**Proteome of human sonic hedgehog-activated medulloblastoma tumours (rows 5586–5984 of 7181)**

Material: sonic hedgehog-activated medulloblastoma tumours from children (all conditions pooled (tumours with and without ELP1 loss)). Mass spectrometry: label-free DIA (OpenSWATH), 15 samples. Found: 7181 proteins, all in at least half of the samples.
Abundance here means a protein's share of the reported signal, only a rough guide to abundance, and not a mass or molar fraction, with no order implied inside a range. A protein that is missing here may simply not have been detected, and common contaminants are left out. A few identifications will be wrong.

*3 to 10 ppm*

| gene | protein name |
| --- | --- |
| HDHD3 | Haloacid dehalogenase-like hydrolase domain-containing protein 3 |

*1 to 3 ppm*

| gene | protein name |
| --- | --- |
| ABCB1 | ATP-dependent translocase ABCB1 |
| ABCB10 | ATP-binding cassette sub-family B member 10, mitochondrial |
| ADA | Adenosine deaminase |
| AK6 | Adenylate kinase isoenzyme 6 |
| AKR1C2 | Aldo-keto reductase family 1 member C2 |
| AKTIP | AKT-interacting protein |
| ALG12 | Dol-P-Man:Man(7)GlcNAc(2)-PP-Dol alpha-1,6-mannosyltransferase |
| ALPL | Alkaline phosphatase, tissue-nonspecific isozyme |
| ANAPC16 | Anaphase-promoting complex subunit 16 |
| ANGEL2 | Protein angel homolog 2 |
| ANKMY2 | Ankyrin repeat and MYND domain-containing protein 2 |
| ANO10 | Anoctamin-10 |
| APBA1 | Amyloid-beta A4 precursor protein-binding family A member 1 |
| APLP2 | Amyloid beta precursor like protein 2 |
| ARFIP2 | Arfaptin-2 |
| ARHGAP18 | Rho GTPase-activating protein 18 |
| ARK2N | Protein ARK2N |
| ARMCX2 | Armadillo repeat-containing X-linked protein 2 |
| ARNT | Aryl hydrocarbon receptor nuclear translocator |
| ATCAY | Caytaxin |
| ATF7 | Cyclic AMP-dependent transcription factor ATF-7 |
| ATG13 | Autophagy-related protein 13 |
| ATG9A | Autophagy-related protein 9A |
| ATP1B2 | Sodium/potassium-transporting ATPase subunit beta-2 |
| AUH | Methylglutaconyl-CoA hydratase, mitochondrial |
| BANP | Protein BANP |
| BBS2 | BBSome complex member BBS2 |
| BBX | HMG box transcription factor BBX |
| BCOR | BCL-6 corepressor |
| BET1L | BET1-like protein |
| BIN3 | Bridging integrator 3 |
| BLOC1S1 | Biogenesis of lysosome-related organelles complex 1 subunit 1 |
| BLOC1S2 | Biogenesis of lysosome-related organelles complex 1 subunit 2 |
| BOD1 | Biorientation of chromosomes in cell division protein 1 |
| BOLA1 | BolA-like protein 1 |
| BTN3A3 | Butyrophilin subfamily 3 member A3 |
| BUD23 | 18S rRNA (guanine-N(7))-methyltransferase |
| C19orf12 | Protein C19orf12 |
| C1orf122 | Uncharacterized protein C1orf122 |
| C2CD2L | Phospholipid transfer protein C2CD2L |
| C6orf47 | Uncharacterized protein C6orf47 |
| C9orf40 | Uncharacterized protein C9orf40 |
| CALCOCO2 | Calcium-binding and coiled-coil domain-containing protein 2 |
| CAMKK1 | Calcium/calmodulin-dependent protein kinase kinase 1 |
| CCDC127 | Coiled-coil domain-containing protein 127 |
| CCDC25 | Coiled-coil domain-containing protein 25 |
| CCDC86 | Coiled-coil domain-containing protein 86 |
| CCDC92 | Coiled-coil domain-containing protein 92 |
| CD109 | CD109 antigen |
| CD248 | Endosialin |
| CD55 | Complement decay-accelerating factor |
| CD5L | CD5 antigen-like |
| CD93 | Complement component C1q receptor |
| CELF3 | CUGBP Elav-like family member 3 |
| CENPH | Centromere protein H |
| CEP192 | Centrosomal protein of 192 kDa |
| CERS2 | Ceramide synthase 2 |
| CES1P1 | Putative inactive carboxylesterase 4 |
| CHCHD1 | Small ribosomal subunit protein mS37 |
| CHCHD5 | Coiled-coil-helix-coiled-coil-helix domain-containing protein 5 |
| CHD6 | Chromodomain-helicase-DNA-binding protein 6 |
| CHKA | Choline kinase alpha |
| CIAO2A | Cytosolic iron-sulfur assembly component 2A |
| CKS1B | Cyclin-dependent kinases regulatory subunit 1 |
| CLN6 | Ceroid-lipofuscinosis neuronal protein 6 |
| CLSTN2 | Calsyntenin-2 |
| CNOT8 | CCR4-NOT transcription complex subunit 8 |
| COMMD5 | COMM domain-containing protein 5 |
| COX11 | Cytochrome c oxidase assembly protein COX11, mitochondrial |
| CRELD1 | Protein disulfide isomerase CRELD1 |
| CRYGD | Gamma-crystallin D |
| CSNK1G2 | Casein kinase I isoform gamma-2 |
| CTHRC1 | Collagen triple helix repeat-containing protein 1 |
| CYB5R4 | Cytochrome b5 reductase 4 |
| DAB2IP | Disabled homolog 2-interacting protein |
| DAGLB | Diacylglycerol lipase-beta |
| DCAF16 | DDB1- and CUL4-associated factor 16 |
| DCP1B | mRNA-decapping enzyme 1B |
| DDX28 | Probable ATP-dependent RNA helicase DDX28 |
| DGKG | Diacylglycerol kinase gamma |
| DHRS4L1 | Putative dehydrogenase/reductase SDR family member 4-like 1 |
| DHX35 | Probable ATP-dependent RNA helicase DHX35 |
| DIRAS1 | GTP-binding protein Di-Ras1 |
| DMXL1 | DmX-like protein 1 |
| DNAAF2 | Protein kintoun |
| DNAH8 | Dynein axonemal heavy chain 8 |
| DNMBP | Dynamin-binding protein |
| DNTTIP1 | Deoxynucleotidyltransferase terminal-interacting protein 1 |
| DOCK9 | Dedicator of cytokinesis protein 9 |
| DOHH | Deoxyhypusine hydroxylase |
| DOP1B | Protein DOP1B |
| DROSHA | Ribonuclease 3 |
| ECHDC3 | Enoyl-CoA hydratase domain-containing protein 3, mitochondrial |
| EEF1AKMT2 | EEF1A lysine methyltransferase 2 |
| EIF2AK4 | eIF-2-alpha kinase GCN2 |
| ENDOG | Endonuclease G, mitochondrial |
| EPC2 | Enhancer of polycomb homolog 2 |
| EPHA7 | Ephrin type-A receptor 7 |
| ERF | ETS domain-containing transcription factor ERF |
| ESAM | Endothelial cell-selective adhesion molecule |
| ETNK1 | Ethanolamine kinase 1 |
| ETV6 | Transcription factor ETV6 |
| EYA3 | Protein phosphatase EYA3 |
| EZH2 | Histone-lysine N-methyltransferase EZH2 |
| FADS2 | Acyl-CoA 6-desaturase |
| FAM171A2 | Protein FAM171A2 |
| FANCD2 | Fanconi anemia group D2 protein |
| FBXO30 | F-box only protein 30 |
| FBXO44 | F-box only protein 44 |
| FGD4 | FYVE, RhoGEF and PH domain-containing protein 4 |
| FHOD1 | FH1/FH2 domain-containing protein 1 |
| FIG4 | Polyphosphoinositide phosphatase |
| FRMD8 | FERM domain-containing protein 8 |
| FSTL1 | Follistatin-related protein 1 |
| FYCO1 | FYVE and coiled-coil domain-containing protein 1 |
| GALNT7 | N-acetylgalactosaminyltransferase 7 |
| GALT | Galactose-1-phosphate uridylyltransferase |
| GANC | Neutral alpha-glucosidase C |
| GATAD1 | GATA zinc finger domain-containing protein 1 |
| GBP2 | Guanylate-binding protein 2 |
| GEMIN6 | Gem-associated protein 6 |
| GFER | FAD-linked sulfhydryl oxidase ALR |
| GFPT2 | Glutamine--fructose-6-phosphate aminotransferase [isomerizing] 2 |
| GFRA1 | GDNF family receptor alpha-1 |
| GINS2 | DNA replication complex GINS protein PSF2 |
| GLCCI1 | Glucocorticoid-induced transcript 1 protein |
| GNG10 | Guanine nucleotide-binding protein G(I)/G(S)/G(O) subunit gamma-10 |
| GNG7 | Guanine nucleotide-binding protein G(I)/G(S)/G(O) subunit gamma-7 |
| GNL2 | Nucleolar GTP-binding protein 2 |
| GPATCH11 | G patch domain-containing protein 11 |
| GSDMD | Gasdermin-D |
| GTPBP6 | Putative GTP-binding protein 6 |
| HAUS4 | HAUS augmin-like complex subunit 4 |
| HAUS6 | HAUS augmin-like complex subunit 6 |
| HECA | Headcase protein homolog |
| IFI35 | Interferon-induced 35 kDa protein |
| IFT122 | Intraflagellar transport protein 122 homolog |
| IGHV3-72 | Immunoglobulin heavy variable 3-72 |
| IGKV2-24 | Immunoglobulin kappa variable 2-24 |
| IKBKB | Inhibitor of nuclear factor kappa-B kinase subunit beta |
| IKBKG | NF-kappa-B essential modulator |
| INO80C | INO80 complex subunit C |
| IP6K1 | Inositol hexakisphosphate kinase 1 |
| IRS2 | Insulin receptor substrate 2 |
| ITGA5 | Integrin alpha-5 |
| ITGAM | Integrin alpha-M |
| ITIH3 | Inter-alpha-trypsin inhibitor heavy chain H3 |
| ITM2B | Integral membrane protein 2B |
| ITPR1 | Inositol 1,4,5-trisphosphate-gated calcium channel ITPR1 |
| ITPRIP | Inositol 1,4,5-trisphosphate receptor-interacting protein |
| JADE1 | Protein Jade-1 |
| JCAD | Junctional cadherin 5-associated protein |
| JMJD1C | Probable JmjC domain-containing histone demethylation protein 2C |
| KANSL1 | KAT8 regulatory NSL complex subunit 1 |
| KAT2A | Histone acetyltransferase KAT2A |
| KCNAB2 | Voltage-gated potassium channel subunit beta-2 |
| KDM2B | Lysine-specific demethylase 2B |
| KDM5A | Lysine-specific demethylase 5A |
| KIF13B | Kinesin-like protein KIF13B |
| KIF15 | Kinesin-like protein KIF15 |
| KIF26A | Kinesin-like protein KIF26A |
| KIF2C | Kinesin-like protein KIF2C |
| KIN | DNA/RNA-binding protein KIN17 |
| KLHL29 | Kelch-like protein 29 |
| KLHL9 | Kelch-like protein 9 |
| KNL1 | Outer kinetochore KNL1 complex subunit KNL1 |
| KNOP1 | Lysine-rich nucleolar protein 1 |
| LACTB | Serine beta-lactamase-like protein LACTB, mitochondrial |
| LARP4 | La-related protein 4 |
| LENG8 | Leukocyte receptor cluster member 8 |
| LETMD1 | LETM1 domain-containing protein 1 |
| LMO7 | LIM domain only protein 7 |
| LPCAT2 | Lysophosphatidylcholine acyltransferase 2 |
| LPIN1 | Phosphatidate phosphatase LPIN1 |
| LRCH3 | DISP complex protein LRCH3 |
| LRCH4 | Leucine-rich repeat and calponin homology domain-containing protein 4 |
| LYN | Tyrosine-protein kinase Lyn |
| MAP2K7 | Dual specificity mitogen-activated protein kinase kinase 7 |
| MAP3K4 | Mitogen-activated protein kinase kinase kinase 4 |
| MAST4 | Microtubule-associated serine/threonine-protein kinase 4 |
| MB21D2 | Nucleotidyltransferase MB21D2 |
| MCF2L | Guanine nucleotide exchange factor DBS |
| ME1 | NADP-dependent malic enzyme |
| MED7 | Mediator of RNA polymerase II transcription subunit 7 |
| MED8 | Mediator of RNA polymerase II transcription subunit 8 |
| MGAT1 | Alpha-1,3-mannosyl-glycoprotein 2-beta-N-acetylglucosaminyltransferase |
| MGAT2 | Alpha-1,6-mannosyl-glycoprotein 2-beta-N-acetylglucosaminyltransferase |
| MLLT1 | Protein ENL |
| MMGT1 | ER membrane protein complex subunit 5 |
| MOCS2 | Molybdopterin synthase catalytic subunit |
| MPO | Myeloperoxidase |
| MPZL1 | Myelin protein zero-like protein 1 |
| MRAS | Ras-related protein M-Ras |
| MRPL22 | Large ribosomal subunit protein uL22m |
| MRPL47 | Large ribosomal subunit protein uL29m |
| MRPS10 | Small ribosomal subunit protein uS10m |
| MRPS14 | Small ribosomal subunit protein uS14m |
| MRPS17 | Small ribosomal subunit protein uS17m |
| MSRB2 | Methionine-R-sulfoxide reductase B2, mitochondrial |
| MTA3 | Metastasis-associated protein MTA3 |
| MTG1 | Mitochondrial ribosome-associated GTPase 1 |
| MTHFR | Methylenetetrahydrofolate reductase (NADPH) |
| MTIF3 | Translation initiation factor IF-3, mitochondrial |
| MXRA8 | Matrix remodeling-associated protein 8 |
| MYO5B | Unconventional myosin-Vb |
| MYO5C | Unconventional myosin-Vc |
| NAA40 | N-alpha-acetyltransferase 40 |
| NAB1 | NGFI-A-binding protein 1 |
| NCOA1 | Nuclear receptor coactivator 1 |
| NCOA6 | Nuclear receptor coactivator 6 |
| NDUFAF1 | Complex I intermediate-associated protein 30, mitochondrial |
| NECTIN2 | Nectin-2 |
| NELL2 | Protein kinase C-binding protein NELL2 |
| NGDN | Neuroguidin |
| NHLRC3 | NHL repeat-containing protein 3 |
| NLGN1 | Neuroligin-1 |
| NLRX1 | NLR family member X1 |
| NMI | N-myc-interactor |
| NMRAL1 | NmrA-like family domain-containing protein 1 |
| NOB1 | RNA-binding protein NOB1 |
| NOL7 | U3 small nucleolar RNA-associated protein NOL7 |
| NPTX1 | Neuronal pentraxin-1 |
| NSUN4 | 5-cytosine rRNA methyltransferase NSUN4 |
| NUDT12 | NAD-capped RNA hydrolase NUDT12 |
| NXT1 | NTF2-related export protein 1 |
| OSCP1 | Protein OSCP1 |
| P3H4 | Endoplasmic reticulum protein SC65 |
| PAGR1 | PAXIP1-associated glutamate-rich protein 1 |
| PAIP2 | Polyadenylate-binding protein-interacting protein 2 |
| PAK5 | Serine/threonine-protein kinase PAK 5 |
| PARP16 | Protein mono-ADP-ribosyltransferase PARP16 |
| PDE3A | cGMP-inhibited 3',5'-cyclic phosphodiesterase 3A |
| PDK3 | [Pyruvate dehydrogenase (acetyl-transferring)] kinase isozyme 3, mitochondrial |
| PDLIM2 | PDZ and LIM domain protein 2 |
| PDLIM4 | PDZ and LIM domain protein 4 |
| PDRG1 | p53 and DNA damage-regulated protein 1 |
| PDXDC2P | Putative pyridoxal-dependent decarboxylase domain-containing protein 2 |
| PEX11B | Peroxisomal membrane protein 11B |
| PEX14 | Peroxisomal membrane protein PEX14 |
| PGGT1B | Geranylgeranyl transferase type-1 subunit beta |
| PHACTR4 | Phosphatase and actin regulator 4 |
| PHF8 | Histone lysine demethylase PHF8 |
| PIAS2 | E3 SUMO-protein ligase PIAS2 |
| PICK1 | PRKCA-binding protein |
| PIK3CA | Phosphatidylinositol 4,5-bisphosphate 3-kinase catalytic subunit alpha isoform |
| PLEKHO1 | Pleckstrin homology domain-containing family O member 1 |
| PLOD2 | Procollagen-lysine,2-oxoglutarate 5-dioxygenase 2 |
| PLSCR3 | Phospholipid scramblase 3 |
| PLXNA2 | Plexin-A2 |
| PLXNB1 | Plexin-B1 |
| PLXND1 | Plexin-D1 |
| PNISR | Arginine/serine-rich protein PNISR |
| POM121C | Nuclear envelope pore membrane protein POM 121C |
| PPL | Periplakin |
| PPM1L | Protein phosphatase 1L |
| PPP1R11 | E3 ubiquitin-protein ligase PPP1R11 |
| PRIM1 | DNA primase small subunit |
| PRKD2 | Serine/threonine-protein kinase D2 |
| PRMT6 | Protein arginine N-methyltransferase 6 |
| PRORP | Mitochondrial ribonuclease P catalytic subunit |
| PROX1 | Prospero homeobox protein 1 |
| PRR12 | Proline-rich protein 12 |
| PRXL2B | Prostamide/prostaglandin F synthase |
| PSMG4 | Proteasome assembly chaperone 4 |
| PTAR1 | Protein prenyltransferase alpha subunit repeat-containing protein 1 |
| PTP4A1 | Protein tyrosine phosphatase type IVA 1 |
| PTPMT1 | Phosphatidylglycerophosphatase and protein-tyrosine phosphatase 1 |
| Q6ZMK1 |  |
| R3HCC1 | R3H and coiled-coil domain-containing protein 1 |
| RAB22A | Ras-related protein Rab-22A |
| RAB30 | Ras-related protein Rab-30 |
| RAB33B | Ras-related protein Rab-33B |
| RAB3IP | Rab-3A-interacting protein |
| RAC2 | Ras-related C3 botulinum toxin substrate 2 |
| RACGAP1 | Rac GTPase-activating protein 1 |
| RAI1 | Retinoic acid-induced protein 1 |
| RARS2 | Probable arginine--tRNA ligase, mitochondrial |
| RASA2 | Ras GTPase-activating protein 2 |
| RASAL2 | Ras GTPase-activating protein nGAP |
| RBFA | Putative ribosome-binding factor A, mitochondrial |
| RBFOX1 | RNA binding protein fox-1 homolog 1 |
| RFX5 | DNA-binding protein RFX5 |
| RGPD3 | RanBP2-like and GRIP domain-containing protein 3 |
| RIOK1 | Serine/threonine-protein kinase RIO1 |
| RLF | Zinc finger protein Rlf |
| RNF113A | E3 ubiquitin-protein ligase RNF113A |
| RNF14 | E3 ubiquitin-protein ligase RNF14 |
| ROR2 | Tyrosine-protein kinase transmembrane receptor ROR2 |
| RPL34 | Large ribosomal subunit protein eL34 |
| RPL7L1 | Ribosomal protein uL30-like |
| RPP38 | Ribonuclease P protein subunit p38 |
| RPS4Y1 | Small ribosomal subunit protein eS4, Y isoform 1 |
| RPS4Y2 | Small ribosomal subunit protein eS4, Y isoform 2 |
| RRP7A | Ribosomal RNA-processing protein 7 homolog A |
| RSPRY1 | RING finger and SPRY domain-containing protein 1 |
| RTN4IP1 | NAD(P)H oxidoreductase RTN4IP1, mitochondrial |
| SBNO2 | Protein strawberry notch homolog 2 |
| SCAPER | S phase cyclin A-associated protein in the endoplasmic reticulum |
| SELENOM | Selenoprotein M |
| SENP7 | Sentrin-specific protease 7 |
| SETD1B | Histone-lysine N-methyltransferase SETD1B |
| SETX | Probable helicase senataxin |
| SFSWAP | Splicing factor, suppressor of white-apricot homolog |
| SFT2D3 | Vesicle transport protein SFT2C |
| SHANK2 | SH3 and multiple ankyrin repeat domains protein 2 |
| SHBG | Sex hormone-binding globulin |
| SHFL | Shiftless antiviral inhibitor of ribosomal frameshifting protein |
| SIAE | Sialate O-acetylesterase |
| SINHCAF | SIN3-HDAC complex-associated factor |
| SIRT6 | NAD-dependent protein deacylase sirtuin-6 |
| SLC12A4 | Solute carrier family 12 member 4 |
| SLC22A17 | Solute carrier family 22 member 17 |
| SLC25A25 | Mitochondrial adenyl nucleotide antiporter SLC25A25 |
| SLC37A4 | Glucose-6-phosphate exchanger SLC37A4 |
| SLX9 | Ribosome biogenesis protein SLX9 homolog |
| SMTN | Smoothelin |
| SNX7 | Sorting nexin-7 |
| SOD3 | Extracellular superoxide dismutase [Cu-Zn] |
| SORBS2 | Sorbin and SH3 domain-containing protein 2 |
| SORL1 | Sortilin-related receptor |
| SOX11 | Transcription factor SOX-11 |
| SOX2 | Transcription factor SOX-2 |
| SP1 | Transcription factor Sp1 |
| SPAG5 | Sperm-associated antigen 5 |
| SPIRE1 | Protein spire homolog 1 |
| SRA1 | Steroid receptor RNA activator 1 |
| SS18L1 | Calcium-responsive transactivator |
| ST18 | Suppression of tumorigenicity 18 protein |
| ST8SIA3 | Alpha-N-acetylneuraminate alpha-2,8-sialyltransferase ST8SIA3 |
| STEEP1 | STING ER exit protein |
| STX2 | Syntaxin-2 |
| SUZ12 | Polycomb protein SUZ12 |
| SYT11 | Synaptotagmin-11 |
| SZRD1 | SUZ RNA-binding domain-containing |
| TACC1 | Transforming acidic coiled-coil-containing protein 1 |
| TAF5L | TAF5-like RNA polymerase II p300/CBP-associated factor-associated factor 65 kDa subunit 5L |
| TBC1D2B | TBC1 domain family member 2B |
| TEAD3 | Transcriptional enhancer factor TEF-5 |
| TENM1 | Teneurin-1 |
| TEX264 | Testis-expressed protein 264 |
| TFAP4 | Transcription factor AP-4 |
| THAP12 | 52 kDa repressor of the inhibitor of the protein kinase |
| TIMM21 | Mitochondrial import inner membrane translocase subunit Tim21 |
| TK1 | Thymidine kinase, cytosolic |
| TM9SF1 | Transmembrane 9 superfamily member 1 |
| TMEFF1 | Tomoregulin-1 |
| TMEM106B | Transmembrane protein 106B |
| TMEM115 | Transmembrane protein 115 |
| TMEM120B | Transmembrane protein 120B |
| TMEM126B | Complex I assembly factor TMEM126B, mitochondrial |
| TMEM168 | Transmembrane protein 168 |
| TMEM209 | Transmembrane protein 209 |
| TMEM222 | Transmembrane protein 222 |
| TMOD1 | Tropomodulin-1 |
| TMUB1 | Transmembrane and ubiquitin-like domain-containing protein 1 |
| TP53I11 | Tumor protein p53-inducible protein 11 |
| TPK1 | Thiamine pyrophosphokinase 1 |
| TPPP | Tubulin polymerization-promoting protein |
| TPX2 | Targeting protein for Xklp2 |
| TRAFD1 | TRAF-type zinc finger domain-containing protein 1 |
| TRAPPC12 | Trafficking protein particle complex subunit 12 |
| TRAPPC2B | Trafficking protein particle complex subunit 2B |
| TRMT61B | tRNA (adenine(58)-N(1))-methyltransferase, mitochondrial |
| TRMU | Mitochondrial tRNA-specific 2-thiouridylase 1 |
| TSC22D2 | TSC22 domain family protein 2 |
| TSPAN3 | Tetraspanin-3 |
| TTK | Dual specificity protein kinase TTK |
| TULP3 | Tubby-related protein 3 |
| TXLNG | Gamma-taxilin |
| TXNDC16 | Thioredoxin domain-containing protein 16 |
| UBE2F | NEDD8-conjugating enzyme UBE2F |
| UBXN2B | UBX domain-containing protein 2B |
| UTP25 | U3 small nucleolar RNA-associated protein 25 homolog |
| UXS1 | UDP-glucuronic acid decarboxylase 1 |
| VMA22 | Vacuolar ATPase assembly protein VMA22 |
| VPS37C | Vacuolar protein sorting-associated protein 37C |
| VRK3 | Serine/threonine-protein kinase VRK3 |
| WDR4 | tRNA (guanine-N(7)-)-methyltransferase non-catalytic subunit WDR4 |
| WDR73 | Integrator complex assembly factor WDR73 |
| XPO6 | Exportin-6 |
| YEATS2 | YEATS domain-containing protein 2 |
| YIF1A | Protein YIF1A |
| YTHDC2 | 3'-5' RNA helicase YTHDC2 |
| ZBTB21 | Zinc finger and BTB domain-containing protein 21 |
| ZBTB33 | Transcriptional regulator Kaiso |
| ZDHHC5 | Palmitoyltransferase ZDHHC5 |
| ZFYVE1 | Zinc finger FYVE domain-containing protein 1 |
| ZFYVE26 | Zinc finger FYVE domain-containing protein 26 |
| ZGPAT | Zinc finger CCCH-type with G patch domain-containing protein |
| ZKSCAN1 | Zinc finger protein with KRAB and SCAN domains 1 |
| ZMYND11 | Zinc finger MYND domain-containing protein 11 |
| ZNF185 | Zinc finger protein 185 |
| ZNF330 | Zinc finger protein 330 |
| ZNF362 | Zinc finger protein 362 |
| ZNF608 | Zinc finger protein 608 |
| ZNF629 | Zinc finger protein 629 |
| ZNF644 | Zinc finger protein 644 |
| ZYG11B | Protein zyg-11 homolog B |